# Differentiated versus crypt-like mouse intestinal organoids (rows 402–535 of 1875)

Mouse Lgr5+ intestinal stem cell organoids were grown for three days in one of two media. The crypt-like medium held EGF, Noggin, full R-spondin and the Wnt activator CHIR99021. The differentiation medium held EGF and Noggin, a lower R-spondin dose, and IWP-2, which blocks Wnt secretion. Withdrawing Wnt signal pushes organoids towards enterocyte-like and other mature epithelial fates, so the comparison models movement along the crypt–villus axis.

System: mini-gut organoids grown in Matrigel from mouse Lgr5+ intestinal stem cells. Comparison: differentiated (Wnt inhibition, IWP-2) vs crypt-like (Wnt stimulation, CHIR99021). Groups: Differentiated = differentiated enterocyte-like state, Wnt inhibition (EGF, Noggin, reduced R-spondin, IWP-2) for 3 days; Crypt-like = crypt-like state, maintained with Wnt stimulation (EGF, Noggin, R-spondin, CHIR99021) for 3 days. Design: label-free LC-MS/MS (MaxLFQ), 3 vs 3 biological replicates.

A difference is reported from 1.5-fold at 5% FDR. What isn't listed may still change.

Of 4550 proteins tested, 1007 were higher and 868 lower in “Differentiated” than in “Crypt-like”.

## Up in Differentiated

| gene | accession | name | fold | consistent replicates |
| --- | --- | --- | --- | --- |
| Sord | Q64442 | Sorbitol dehydrogenase | 5.7x | 3/3 |
| Cat | P24270 | Catalase | 5.7x | 3/3 |
| Ddc | O88533 | Aromatic-L-amino-acid decarboxylase | 5.7x | 3/3 |
| Hebp1 | Q9R257 | Heme-binding protein 1 | 5.6x | 3/3 |
| Tmt1b | Q9DD20 | Thiol S-methyltransferase TMT1B | 5.6x | 3/3 |
| Agmo | Q8BS35 | Alkylglycerol monooxygenase | 5.6x | 3/3 |
| Prxl2b | Q9DB60 | Prostamide/prostaglandin F synthase | 5.5x | 3/3 |
| Plbd1 | Q8VCI0 | Phospholipase B-like 1 | 5.4x | 3/3 |
| Selenbp1/Selenbp2 | P17563 | Methanethiol oxidase | 5.4x | 3/3 |
| Galm | Q8K157 | Galactose mutarotase | 5.4x | 3/3 |
| Cbr1 | P48758 | Carbonyl reductase [NADPH] 1 | 5.4x | 3/3 |
| Hexb | P20060 | Beta-hexosaminidase subunit beta | 5.3x | 3/3 |
| Pigr | O70570 | Polymeric immunoglobulin receptor | 5.3x | 3/3 |
| Erlin1 | Q91X78 | Erlin-1 | 5.3x | 3/3 |
| Iap | P24822 | Intestinal-type alkaline phosphatase | 5.2x | 3/3 |
| Hectd3 | Q3U487 | E3 ubiquitin-protein ligase HECTD3 | 5.2x | 3/3 |
| Tmem135 | Q9CYV5 | Transmembrane protein 135 | 5.1x | 3/3 |
| Acaa1a | Q921H8 | 3-ketoacyl-CoA thiolase A, peroxisomal | 5.1x | 3/3 |
| Hsd17b2 | P51658 | Estradiol 17-beta-dehydrogenase 2 | 5.1x | 3/3 |
| Ano6 | Q6P9J9 | Anoctamin-6 | 5x | 3/3 |
| Sec23a | Q01405 | Protein transport protein Sec23A | 5x | 3/3 |
| Ehhadh | Q9DBM2 | Peroxisomal bifunctional enzyme | 5x | 3/3 |
| Mtarc2 | Q922Q1 | Mitochondrial amidoxime reducing component 2 | 4.9x | 3/3 |
| Gpx4 | O70325 | Phospholipid hydroperoxide glutathione peroxidase GPX4 | 4.9x | 3/3 |
| Cideb | O70303 | Lipid transferase CIDEB | 4.9x | 3/3 |
| Hagh | Q99KB8 | Hydroxyacylglutathione hydrolase, mitochondrial | 4.9x | 3/3 |
| Krt20 | Q9D312 | Keratin, type I cytoskeletal 20 | 4.9x | 3/3 |
| Akr1b7 | P21300 | Aldo-keto reductase family 1 member B7 | 4.9x | 3/3 |
| Hadh | Q61425 | Hydroxyacyl-coenzyme A dehydrogenase, mitochondrial | 4.8x | 3/3 |
| Pigw | Q8C398 | Glucosaminyl-phosphatidylinositol-acyltransferase PIGW | 4.8x | 3/3 |
| Cth | Q8VCN5 | Cystathionine gamma-lyase | 4.8x | 3/3 |
| Vnn1 | Q9Z0K8 | Pantetheinase | 4.8x | 3/3 |
| Idh1 | O88844 | Isocitrate dehydrogenase [NADP] cytoplasmic | 4.8x | 3/3 |
| Inpp5b | Q8K337 | Type II inositol 1,4,5-trisphosphate 5-phosphatase | 4.7x | 3/3 |
| Cib1 | Q9Z0F4 | Calcium and integrin-binding protein 1 | 4.7x | 3/3 |
| Gstt1 | Q64471 | Glutathione S-transferase theta-1 | 4.7x | 3/3 |
| Casp7 | P97864 | Caspase-7 | 4.6x | 3/3 |
| Acaa2 | Q8BWT1 | 3-ketoacyl-CoA thiolase, mitochondrial | 4.6x | 3/3 |
| Msra | Q9D6Y7 | Mitochondrial peptide methionine sulfoxide reductase | 4.6x | 3/3 |
| Acot11 | Q8VHQ9 | Acyl-coenzyme A thioesterase 11 | 4.6x | 3/3 |
| Acox1 | Q9R0H0 | Peroxisomal acyl-coenzyme A oxidase 1 | 4.6x | 3/3 |
| Tom1l2 | Q5SRX1 | TOM1-like protein 2 | 4.5x | 3/3 |
| Nqo1 | Q64669 | NAD(P)H dehydrogenase [quinone] 1 | 4.5x | 3/3 |
| Rps6ka5 | Q8C050 | Ribosomal protein S6 kinase alpha-5 | 4.5x | 3/3 |
| Serpinb1a | Q9D154 | Leukocyte elastase inhibitor A | 4.5x | 3/3 |
| Aldh3a2 | P47740 | Aldehyde dehydrogenase family 3 member A2 | 4.5x | 3/3 |
| Nlrp6 | Q91WS2 | NACHT, LRR and PYD domains-containing protein 6 | 4.5x | 3/3 |
| Ugt1a7 | Q6ZQM8 | UDP-glucuronosyltransferase 1A7 | 4.5x | 3/3 |
| Rab4a | P56371 | Ras-related protein Rab-4A | 4.4x | 3/3 |
| Plcd1 | Q8R3B1 | 1-phosphatidylinositol 4,5-bisphosphate phosphodiesterase delta-1 | 4.4x | 3/3 |
| Gna11 | P21278 | Guanine nucleotide-binding protein subunit alpha-11 | 4.4x | 3/3 |
| Hdhd3 | Q9CYW4 | Haloacid dehalogenase-like hydrolase domain-containing protein 3 | 4.4x | 3/3 |
| Gucy2c | Q3UWA6 | Guanylyl cyclase C | 4.4x | 3/3 |
| Ush1c | Q9ES64 | Harmonin | 4.3x | 3/3 |
| Cndp2 | Q9D1A2 | Cytosolic non-specific dipeptidase | 4.3x | 3/3 |
| Eif4a2 | P10630 | Eukaryotic initiation factor 4A-II | 4.2x | 3/3 |
| Ttc38 | A3KMP2 | Tetratricopeptide repeat protein 38 | 4.2x | 3/3 |
| Slc27a4 | Q91VE0 | Long-chain fatty acid transport protein 4 | 4.2x | 3/3 |
| Atp2a3 | Q64518 | Sarcoplasmic/endoplasmic reticulum calcium ATPase 3 | 4.1x | 3/3 |
| Plgrkt | Q9D3P8 | Plasminogen receptor (KT) | 4.1x | 3/3 |
| Tmem120a | Q8C1E7 | Transmembrane protein 120A | 4.1x | 3/3 |
| Akr1c13 | Q8VC28 | Aldo-keto reductase family 1 member C13 | 4.1x | 3/3 |
| Fth1 | P09528 | Ferritin heavy chain | 4.1x | 3/3 |
| Slc25a15 | Q9WVD5 | Mitochondrial ornithine transporter 1 | 4x | 3/3 |
| Acp5 | Q05117 | Tartrate-resistant acid phosphatase type 5 | 4x | 3/3 |
| Dpp4 | P28843 | Dipeptidyl peptidase 4 | 4x | 3/3 |
| Chkb | O55229 | Choline/ethanolamine kinase | 4x | 3/3 |

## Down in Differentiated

| gene | accession | name | fold | consistent replicates |
| --- | --- | --- | --- | --- |
| Fam107b | Q3TGF2 | Protein FAM107B | 3.1x | 3/3 |
| Tmem43 | Q9DBS1 | Transmembrane protein 43 | 3.1x | 3/3 |
| Pola1 | P33609 | DNA polymerase alpha catalytic subunit | 3.1x | 3/3 |
| Emg1 | O35130 | Ribosomal RNA small subunit methyltransferase NEP1 | 3.1x | 3/3 |
| Kif15 | Q6P9L6 | Kinesin-like protein KIF15 | 3.1x | 3/3 |
| Acsl4 | Q9QUJ7 | Long-chain-fatty-acid--CoA ligase 4 | 3x | 3/3 |
| Sox9 | Q04887 | Transcription factor SOX-9 | 3x | 3/3 |
| Rfc2 | Q9WUK4 | Replication factor C subunit 2 | 3x | 3/3 |
| Ddx24 | Q9ESV0 | ATP-dependent RNA helicase DDX24 | 3x | 3/3 |
| Trp53i11 | Q4QQM4 | Tumor protein p53-inducible protein 11 | 3x | 3/3 |
| Imp3 | Q921Y2 | U3 small nucleolar ribonucleoprotein protein IMP3 | 3x | 3/3 |
| Utp20 | Q5XG71 | Small subunit processome component 20 homolog | 3x | 3/3 |
| Sap30 | O88574 | Histone deacetylase complex subunit SAP30 | 3x | 3/3 |
| Mta1 | Q8K4B0 | Metastasis-associated protein MTA1 | 3x | 3/3 |
| Elp3 | Q9CZX0 | Elongator complex protein 3 | 3x | 3/3 |
| Nol11 | Q8BJW5 | Nucleolar protein 11 | 2.9x | 3/3 |
| Rpf1 | Q7TND5 | Ribosome production factor 1 | 2.9x | 3/3 |
| Anxa6 | P14824 | Annexin A6 | 2.9x | 3/3 |
| Polr1e | Q8K202 | DNA-directed RNA polymerase I subunit RPA49 | 2.9x | 3/3 |
| Ddx49 | Q4FZF3 | Probable ATP-dependent RNA helicase DDX49 | 2.9x | 3/3 |
| Rpl7l1 | Q9D8M4 | Large ribosomal subunit protein uL30-like 1 | 2.9x | 3/3 |
| Rrp9 | Q91WM3 | U3 small nucleolar RNA-interacting protein 2 | 2.9x | 3/3 |
| Slc29a1 | Q9JIM1 | Equilibrative nucleoside transporter 1 | 2.9x | 3/3 |
| Slc38a2 | Q8CFE6 | Sodium-coupled neutral amino acid symporter 2 | 2.9x | 3/3 |
| Srgap2 | Q91Z67 | SLIT-ROBO Rho GTPase-activating protein 2 | 2.9x | 3/3 |
| Chtf18 | Q8BIW9 | Chromosome transmission fidelity protein 18 homolog | 2.9x | 2/2 |
| Noc4l | Q8BHY2 | Nucleolar complex protein 4 homolog | 2.9x | 3/3 |
| Mgme1 | Q9CXC3 | Mitochondrial genome maintenance exonuclease 1 | 2.8x | 3/3 |
| Utp15 | Q8C7V3 | U3 small nucleolar RNA-associated protein 15 homolog | 2.8x | 3/3 |
| Utp4 | Q8R2N2 | U3 small nucleolar RNA-associated protein 4 homolog | 2.8x | 3/3 |
| Gtf2e2 | Q9D902 | General transcription factor IIE subunit 2 | 2.8x | 3/3 |
| Knop1 | Q9Z2Q2 | Lysine-rich nucleolar protein 1 | 2.8x | 3/3 |
| Stmn1 | P54227 | Stathmin | 2.8x | 3/3 |
| Utp6 | Q8VCY6 | U3 small nucleolar RNA-associated protein 6 homolog | 2.8x | 3/3 |
| Cd2bp2 | Q9CWK3 | CD2 antigen cytoplasmic tail-binding protein 2 | 2.8x | 3/3 |
| Plod3 | Q9R0E1 | Multifunctional procollagen lysine hydroxylase and glycosyltransferase LH3 | 2.8x | 3/3 |
| Senp3 | Q9EP97 | Sentrin-specific protease 3 | 2.8x | 3/3 |
| Chlsn | Q9CXL3 | Cholesin | 2.8x | 3/3 |
| Dimt1 | Q9D0D4 | Dimethyladenosine transferase | 2.8x | 3/3 |
| Nxt1/Nxt2 | Q9QZV9 | NTF2-related export protein 1 | 2.8x | 3/3 |
| Clic4 | Q9QYB1 | Chloride intracellular channel protein 4 | 2.8x | 3/3 |
| Rprd1a | Q8VDS4 | Regulation of nuclear pre-mRNA domain-containing protein 1A | 2.8x | 3/3 |
| Myef2 | Q8C854 | Myelin expression factor 2 | 2.7x | 3/3 |
| Utp25 | Q8BTT6 | U3 small nucleolar RNA-associated protein 25 homolog | 2.7x | 3/3 |
| Tp53bp1 | P70399 | TP53-binding protein 1 | 2.7x | 3/3 |
| Grwd1 | Q810D6 | Glutamate-rich WD repeat-containing protein 1 | 2.7x | 3/3 |
| Defa16/Defa8/Defa7/… | P50714 | Alpha-defensin 16 | 2.7x | 3/3 |
| Hmgcr | Q01237 | 3-hydroxy-3-methylglutaryl-coenzyme A reductase | 2.7x | 3/3 |
| Tsr1 | Q5SWD9 | Pre-rRNA-processing protein TSR1 homolog | 2.7x | 3/3 |
| Slc1a5 | P51912 | Neutral amino acid transporter B(0) | 2.7x | 3/3 |
| Mcm4 | P49717 | DNA replication licensing factor MCM4 | 2.7x | 3/3 |
| Tmx4 | Q8C0L0 | Thioredoxin-related transmembrane protein 4 | 2.7x | 3/3 |
| Scd2/Scd3 | P13011 | Stearoyl-CoA desaturase 2 | 2.7x | 3/3 |
| Smn1 | P97801 | Survival motor neuron protein | 2.7x | 3/3 |
| Sdhaf2 | Q8C6I2 | Succinate dehydrogenase assembly factor 2, mitochondrial | 2.6x | 3/3 |
| Dnase1 | P49183 | Deoxyribonuclease-1 | 2.6x | 3/3 |
| Arl3 | Q9WUL7 | ADP-ribosylation factor-like protein 3 | 2.6x | 3/3 |
| Gtf2i | Q9ESZ8 | General transcription factor II-I | 2.6x | 3/3 |
| Hmga2 | P52927 | High mobility group protein HMGI-C | 2.6x | 3/3 |
| Atad2 | Q8CDM1 | ATPase family AAA domain-containing protein 2 | 2.6x | 3/3 |
| Nsa2 | Q9CR47 | Ribosome biogenesis protein NSA2 homolog | 2.6x | 3/3 |
| Pes1 | Q9EQ61 | Pescadillo homolog | 2.6x | 3/3 |
| Mad2l1 | Q9Z1B5 | Mitotic spindle assembly checkpoint protein MAD2A | 2.6x | 3/3 |
| Hmgn1 | P18608 | Non-histone chromosomal protein HMG-14 | 2.6x | 3/3 |
| Tbl3 | Q8C4J7 | Transducin beta-like protein 3 | 2.6x | 3/3 |
| Pom121 | Q8K3Z9 | Nuclear envelope pore membrane protein POM 121 | 2.6x | 3/3 |
| Dnmt3a | O88508 | DNA (cytosine-5)-methyltransferase 3A | 2.6x | 3/3 |